# UV-crosslinked sphingolipid-binding proteins in Sgpl1-knockout rat Ins1E beta cells [1-181 of 543]

Rat Ins1E insulinoma cells lacking sphingosine-1-phosphate lyase (Sgpl1) were fed a photoactivatable, clickable sphingosine (pacSph). Without the lyase, the probe cannot be broken down and re-enter other lipid pathways, so it stays in newly made sphingolipids. UV light then covalently links these lipids to nearby proteins, which are tagged with biotin by click chemistry and pulled down on streptavidin. Comparing UV-irradiated cells with cells given the probe but kept in the dark separates crosslinked proteins from background binders.

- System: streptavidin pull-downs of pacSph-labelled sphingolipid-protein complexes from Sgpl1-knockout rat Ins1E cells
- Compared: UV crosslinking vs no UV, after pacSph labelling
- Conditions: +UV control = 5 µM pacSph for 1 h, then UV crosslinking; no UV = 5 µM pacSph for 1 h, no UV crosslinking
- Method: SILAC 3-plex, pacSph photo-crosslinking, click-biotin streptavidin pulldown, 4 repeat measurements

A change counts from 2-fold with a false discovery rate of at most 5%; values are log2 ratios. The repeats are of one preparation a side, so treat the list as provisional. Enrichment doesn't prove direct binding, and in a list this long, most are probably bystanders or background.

Of 1770 proteins compared, 543 were enriched.

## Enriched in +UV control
Vdac1: +7.2, 4/4 agree; Epdr1: +5.8, 4/4 agree; Tpp1: +5.6, 4/4 agree; Gaa: +5.3, 4/4 agree; Ppt1: +5.0, 4/4 agree; Tspan13: +5.0, 4/4 agree; Ggh: +4.7, 4/4 agree; Gcg: +4.6, 2/2 agree; Psap: +4.6, 4/4 agree; Chga: +4.5, 4/4 agree; Slc25a20: +4.5, 4/4 agree; Nenf: +4.4, 4/4 agree; Lamp2: +4.4, 3/3 agree; Bri3bp: +4.3, 4/4 agree; Asah1: +4.3, 4/4 agree; Ctsa: +4.3, 4/4 agree; Scpep1: +4.3, 4/4 agree; Gns: +4.2, 4/4 agree; Cox4i1: +4.1, 4/4 agree; Ssr1: +4.0, 4/4 agree; Fam3c: +4.0, 4/4 agree; Vdac2: +3.9, 4/4 agree; Atp6v0c: +3.9, 4/4 agree; Golm2: +3.8, 4/4 agree.
Tmed2: +3.8, 4/4 agree; Manba: +3.8, 4/4 agree; Ctsf: +3.8, 4/4 agree; Pon2: +3.8, 4/4 agree; Nucb2: +3.7, 4/4 agree; Ctbs: +3.7, 4/4 agree; App: +3.7, 4/4 agree; Pttg1ip: +3.6, 2/2 agree; Gpr108: +3.6, 2/2 agree; Nucb1: +3.6, 4/4 agree; Sec11a: +3.5, 4/4 agree; Ctsb: +3.5, 4/4 agree; Golim4: +3.5, 4/4 agree; Arsb: +3.5, 4/4 agree; Ctsd: +3.5, 4/4 agree; Timm17b: +3.4, 4/4 agree; Npc2: +3.4, 4/4 agree; Gusb: +3.4, 4/4 agree; Jagn1: +3.4, 3/3 agree; Pnkd: +3.4, 2/2 agree; Creld1: +3.4, 4/4 agree; Tmem97: +3.3, 2/2 agree; Scarb2: +3.3, 4/4 agree; Ttyh2: +3.3, 2/2 agree.
Fam8a1: +3.3, 3/3 agree; Plbd2: +3.3, 4/4 agree; Pld3: +3.2, 4/4 agree; Fkbp11: +3.2, 4/4 agree; Chgb: +3.2, 4/4 agree; Tmem165: +3.2, 2/2 agree; Cyb5a: +3.2, 4/4 agree; St3gal1: +3.2, 4/4 agree; Gosr1: +3.2, 2/2 agree; Cd63: +3.2, 4/4 agree; Emb: +3.2, 3/3 agree; Rtn1: +3.2, 3/3 agree; Kdelr2: +3.1, 4/4 agree; Fam114a2: +3.1, 4/4 agree; Degs1: +3.1, 2/2 agree; Clpp: +3.1, 4/4 agree; Kdelr1: +3.1, 4/4 agree; Tomm22: +3.1, 4/4 agree; Dpp7: +3.1, 4/4 agree; Pacc1: +3.1, 4/4 agree; Gpr107: +3.0, 3/3 agree; Vkorc1l1: +3.0, 2/2 agree; Ripor2/Ftl1: +3.0, 4/4 agree; Tmem181: +3.0, 2/2 agree.
Tmem87a: +3.0, 4/4 agree; Bsg: +3.0, 3/3 agree; Tfrc: +3.0, 4/4 agree; Tmem163: +3.0, 3/3 agree; Bcap31: +3.0, 4/4 agree; Tmx4: +3.0, 4/4 agree; Rab11b/Rab11a: +3.0, 4/4 agree; Vamp2: +2.9, 2/2 agree; Txndc15: +2.9, 3/3 agree; Ttgn1: +2.9, 3/3 agree; Acp2: +2.9, 4/4 agree; Man2b1: +2.9, 4/4 agree; Glb1l: +2.9, 2/2 agree; Slc36a1: +2.9, 2/2 agree; Sccpdh: +2.9, 4/4 agree; Scg3: +2.9, 4/4 agree; Bpnt2: +2.9, 4/4 agree; Vma12: +2.8, 4/4 agree; Cmtm6: +2.8, 2/2 agree; Tspan6: +2.8, 3/3 agree; Fuca2: +2.8, 4/4 agree; Rnf121: +2.8, 3/3 agree; Hexb: +2.8, 4/4 agree; Slc25a51: +2.8, 4/4 agree.
Stx7: +2.8, 4/4 agree; Tmem87b: +2.8, 3/3 agree; Siae: +2.8, 4/4 agree; Canx: +2.8, 4/4 agree; Fuca1: +2.8, 4/4 agree; Phb2: +2.8, 4/4 agree; Tomm20: +2.8, 2/2 agree; Gla: +2.8, 4/4 agree; Lgals3bp: +2.8, 4/4 agree; Ece1: +2.7, 4/4 agree; Hsdl1: +2.7, 4/4 agree; Cisd1: +2.7, 4/4 agree; Naga: +2.7, 4/4 agree; LOC686860: +2.7, 2/2 agree; Glb1: +2.7, 4/4 agree; Clu: +2.7, 3/3 agree; Tmed9: +2.7, 4/4 agree; Lnpep: +2.7, 4/4 agree; Srprb: +2.6, 4/4 agree; Ctsl: +2.6, 4/4 agree; Pgrmc2: +2.6, 4/4 agree; Prph: +2.6, 4/4 agree; Sel1l: +2.6, 4/4 agree; Ech1: +2.6, 4/4 agree.
Rala: +2.6, 4/4 agree; Fis1: +2.6, 4/4 agree; Cpe: +2.6, 4/4 agree; Glg1: +2.6, 4/4 agree; Mia2: +2.6, 2/2 agree; St3gal4: +2.6, 2/2 agree; Hexa: +2.6, 4/4 agree; Ckap4: +2.6, 4/4 agree; Cox15: +2.5, 4/4 agree; Epcam: +2.5, 4/4 agree; Cd81: +2.5, 4/4 agree; Hmox2: +2.5, 4/4 agree; Itgb1: +2.5, 4/4 agree; Elapor1: +2.5, 4/4 agree; Galc: +2.5, 4/4 agree; Tm9sf3: +2.5, 4/4 agree; Ifi30: +2.5, 4/4 agree; Cyb5b: +2.5, 4/4 agree; Lmnb1: +2.5, 4/4 agree; Arl6ip1: +2.5, 3/3 agree; Dnajc1: +2.5, 4/4 agree; Pofut1: +2.4, 3/3 agree; Rtn4: +2.4, 4/4 agree; Prkcsh: +2.4, 4/4 agree.
Plod3: +2.4, 4/4 agree; Tmed10: +2.4, 4/4 agree; Gba: +2.4, 4/4 agree; Ncstn: +2.4, 4/4 agree; Ids: +2.4, 2/2 agree; C1galt1c1: +2.4, 4/4 agree; C1galt1: +2.4, 4/4 agree; Slc35f6: +2.4, 2/2 agree; Efcab14: +2.3, 4/4 agree; Tmx2: +2.3, 4/4 agree; Micos10: +2.3, 2/2 agree; Igf2r: +2.3, 4/4 agree; Pcsk2: +2.3, 4/4 agree; Prcp: +2.3, 4/4 agree; Slc25a26: +2.3, 3/3 agree; Chchd3: +2.3, 4/4 agree; Pgrmc1: +2.3, 4/4 agree; Cox6b1: +2.2, 3/3 agree; Nceh1: +2.2, 3/3 agree; Muc13: +2.2, 4/4 agree; Rtn3: +2.2, 4/4 agree; Ssr4: +2.2, 4/4 agree; Tmx3: +2.2, 4/4 agree; Vdac3: +2.2, 4/4 agree.
Vgf: +2.2, 4/4 agree; Vamp3: +2.2, 4/4 agree; Ankh: +2.2, 2/2 agree; Ociad1: +2.2, 3/3 agree; Pam: +2.2, 2/2 agree; Cnpy2: +2.2, 4/4 agree; RT1-Aw2: +2.1, 4/4 agree; Pex16: +2.1, 4/4 agree; Ptges2: +2.1, 4/4 agree; Erlin1: +2.1, 3/3 agree; Fam234b: +2.1, 4/4 agree; Irgm: +2.1, 4/4 agree; Prnp: +2.1, 3/3 agree.

Lysosomal hydrolases and sphingolipid-handling proteins rank near the top, including prosaposin, acid ceramidase, cathepsin A and Lamp2, alongside the mitochondrial outer-membrane channels VDAC1 and VDAC2. Secretory-granule and early secretory-pathway cargo such as chromogranin A, proglucagon, secretogranin-3 and the cargo receptor Tmed2 also stand out. Photo-crosslinking captures proteins close to the labelled lipids, so enrichment does not by itself prove direct binding. The four replicates per condition are technical repeats, not independent biological samples.